# At5g42850 (Thioredoxin-like protein Clot) in Arabidopsis thaliana

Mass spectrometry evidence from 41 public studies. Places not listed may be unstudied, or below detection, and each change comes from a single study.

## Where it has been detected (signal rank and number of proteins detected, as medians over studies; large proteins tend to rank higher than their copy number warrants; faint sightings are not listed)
root — no. 1500 of 6100 (4 studies, 550 to 4900)
whole plant — no. 1500 of 4600 (5 studies, 1200 to 2700)
dry seed — no. 1300 of 2800 (1 study)
leaf — no. 1300 of 2800 (5 studies, 920 to 1800)
seedling — no. 1700 of 4300 (15 studies, middle half 1400 to 2000)
cultured cells — no. 1700 of 3500 (3 studies, 380 to 1900)
shoot — no. 1900 of 4400 (3 studies, 700 to 2200)
leaf epidermis — no. 1900 of 3700 (1 study)
rosette — no. 2200 of 4600 (2 studies, 1900 to 2400)
cell suspension culture — no. 2300 of 4800 (1 study)
seed — no. 3000 of 7800 (1 study)
leaf epidermis (Arabidopsis thaliana with Fusarium graminearum) — no. 2200 of 3600 (1 study)

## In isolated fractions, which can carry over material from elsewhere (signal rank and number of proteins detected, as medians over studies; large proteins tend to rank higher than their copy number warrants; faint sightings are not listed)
cell suspension culture, soluble fraction — no. 860 of 6000 (1 study)

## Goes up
jasmonic acid vs control medium, in chromatin-enriched fraction of 5-day-old etiolated Arabidopsis thaliana al6 mutant seedling shoots: quantified only in al6 JA (n=3)

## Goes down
phosphate vs phosphate-starved, in Arabidopsis thaliana suspension cell cultures: 1.9-fold (n=4)
phosphite vs phosphate-starved, in Arabidopsis thaliana suspension cell cultures: 2.2-fold (n=4)
rof1 rof2 double mutant vs wild type, both at 22 °C, in rof1 rof2 double mutant Arabidopsis thaliana seedlings vs wild-type Arabidopsis thaliana seedlings: quantified only in WT control (n=3)

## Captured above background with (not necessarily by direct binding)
K48-linked tetraubiquitin pull-down vs monoubiquitin, in pull-downs from leaves of four-week-old Arabidopsis thaliana plants 24 h after inoculation with Pseudomonas syringae pv. maculicola ES4326: quantified only in K48 chains (n=3)
M1-linked tetraubiquitin pull-down vs monoubiquitin, in pull-downs from leaves of four-week-old Arabidopsis thaliana plants 24 h after inoculation with Pseudomonas syringae pv. maculicola ES4326: quantified only in M1 chains (n=3)